**COL1A2 Collagen alpha-2(I) chain, Gallus gallus**

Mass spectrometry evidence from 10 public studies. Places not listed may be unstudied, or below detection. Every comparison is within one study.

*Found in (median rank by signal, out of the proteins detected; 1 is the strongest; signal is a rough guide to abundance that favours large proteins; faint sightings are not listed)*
embryonic fibroblasts: no. 38 of 2300 (1 study)
blood plasma: no. 76 of 660 (1 study)
breast muscle: no. 90 of 840 (2 studies, 62 to 120)
brain: no. 380 of 6300 (1 study)
upper beak epithelium: no. 260 of 1500 (1 study)
bursa of Fabricius (Gallus gallus with Reticuloendotheliosis virus): no. 1000 of 5600 (1 study)
liver: no. 1200 of 5300 (1 study)
chondrogenic micromass culture: no. 2900 of 5900 (1 study)
midbrain: no. 3200 of 5800 (1 study)

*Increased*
chondrogenic micromass cultures from chicken embryonic limb bud chondroprogenitor cells; day 15 vs day 1 of chondrogenic culture: 9x (n=3)
chondrogenic micromass cultures from chicken embryonic limb bud chondroprogenitor cells; day 6 vs day 1 of chondrogenic culture: 5.2x (n=3)